== SAH1, Adenosylhomocysteinase in Saccharomyces cerevisiae ==

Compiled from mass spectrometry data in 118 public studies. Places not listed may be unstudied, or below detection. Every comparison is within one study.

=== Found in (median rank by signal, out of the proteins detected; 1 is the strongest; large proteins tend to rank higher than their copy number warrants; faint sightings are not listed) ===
  cultured cells: rank 68 of 2700 (98 studies, middle half 42 to 120)
  meiotic cells: rank 130 of 2600 (1 study)
  colonies: rank 150 of 2500 (1 study)
  yeast bread (Triticum aestivum with Saccharomyces cerevisiae): rank 300 of 1400 (1 study)

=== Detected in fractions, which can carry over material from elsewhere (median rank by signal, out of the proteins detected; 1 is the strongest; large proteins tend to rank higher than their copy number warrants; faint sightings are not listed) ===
  cultured cells, cytosol: rank 27 of 2600 (1 study)
  cultured cells, soluble fraction: rank 45 of 2200 (4 studies, 36 to 57)
  cultured cells, 12,000 g pellet: rank 130 of 3600 (1 study)
  cultured cells, 6,000 g pellet: rank 140 of 4000 (1 study)
  cultured cells, 3,000 g pellet: rank 150 of 3900 (1 study)
  cultured cells, 1,000 g pellet: rank 150 of 3900 (1 study)
  cultured cells, 24,000 g pellet: rank 150 of 3400 (1 study)
  cultured cells, insoluble fraction: rank 160 of 3000 (2 studies, 120 to 210)
  cultured cells, monosome fraction F1: rank 100 of 1000 (1 study)
  cultured cells, chromatin: rank 240 of 4300 (2 studies, 200 to 270)
  cultured cells, polysome fraction F2 (disomes): rank 110 of 920 (1 study)
  cultured cells, polysome fraction F3: rank 120 of 840 (1 study)
  cultured cells, polysome fraction F4: rank 120 of 810 (1 study)
  cultured cells, heavy polysome fraction F5: rank 130 of 680 (1 study)
  cultured cells, 78,000 g pellet: rank 260 of 2800 (1 study)
  cultured cells, ribosomes: rank 220 of 1900 (1 study)
  cultured cells, mitochondria: rank 290 of 3000 (3 studies, 270 to 300)
  cultured cells, vacuoles: rank 300 of 1600 (4 studies, 250 to 330)
  cultured cells, nucleus: rank 530 of 3400 (2 studies, 450 to 600)

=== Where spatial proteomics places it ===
  cytosol: yeast cells

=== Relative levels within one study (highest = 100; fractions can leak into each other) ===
  fractions of cultured cells: whole 100, crude membranes 13, carbonate-washed membranes 12, ER membranes, Rtn1 immunoisolation 3
  fractions of cultured cells: 100 kDa filter retentate 100, 50 kDa filter retentate 21, 30 kDa filter retentate 1
  fractions of cultured cells: cytosol 100, 3,000 g pellet 27, 1,000 g pellet 24, 6,000 g pellet 20, down to 78,000 g pellet 7

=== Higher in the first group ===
  46 °C for 30 min vs 25 °C, in soluble fraction of Saccharomyces cerevisiae cultures: 1.7× (n=3)
  12 °C vs 30 °C, in Saccharomyces cerevisiae bioethanol strain Ethanol Red grown in anaerobic glucose-limited chemostats: 5.6× (n=3)
  Hsf1 depletion with Msn2/Msn4 deletion vs wild type, at 37 °C for 60 min, in Saccharomyces cerevisiae cells: 1.7× (n=3)
  desiccated and rehydrated soluble fraction vs total lysate, in clarified lysate of Saccharomyces cerevisiae BY4742 cells from log-phase culture: 2.3× (n=3)

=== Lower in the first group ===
  24 h vs start of fermentation, in Saccharomyces cerevisiae yeast cells in beer fermentation: 1.6× (n=2)
  nitrogen limitation (C/N 30) vs carbon limitation, in Saccharomyces cerevisiae chemostat cultures at dilution rate 0.2 per hour: 2.4× (n=2)
  nitrogen limitation (C/N 50) vs carbon limitation, in Saccharomyces cerevisiae chemostat cultures at dilution rate 0.2 per hour: 2.6× (n=2)
  nitrogen limitation (C/N 115) vs carbon limitation, in Saccharomyces cerevisiae chemostat cultures at dilution rate 0.2 per hour: 2.6× (n=2)
  37 °C for 60 min vs 25 °C, wild type, in Saccharomyces cerevisiae cells: 1.8× (n=3)
  ethanol vs glucose as carbon source, wild type, in Saccharomyces cerevisiae cells: 1.6× (n=4)

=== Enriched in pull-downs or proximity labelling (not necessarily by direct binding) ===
  HA-PUB1 mutant N pull-down vs background control pull-down, in anti-HA pull-downs from Saccharomyces cerevisiae cell lysates: 2.7× (n=5)

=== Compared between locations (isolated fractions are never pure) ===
  pellet vs supernatant fraction, unstressed, in high-speed sedimentation fractions of cross-linked lysate of Saccharomyces cerevisiae cells expressing Myc-tagged Tpk3: 8.6× lower (n=3)
  Elo3-isolated ER membranes vs whole cell lysate, in Saccharomyces cerevisiae cells expressing Elo3 bait grown in SCD complete medium: 7× lower (n=3)
  Rtn1-isolated ER membranes vs whole cell lysate, in Saccharomyces cerevisiae cells expressing Rtn1 bait grown in SCD complete medium: 5.8× lower (n=3)

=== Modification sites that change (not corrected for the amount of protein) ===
  S186 phosphorylation (P39954): rapamycin for 1 h vs untreated, in npr1 deletion cells, in Saccharomyces cerevisiae cells grown in synthetic dextrose complete medium: 1.6× lower (n=3)
  T393 phosphorylation (P39954): starvation vs exponential growth, in Saccharomyces cerevisiae BY4741 cells: 1.5× lower (n=2)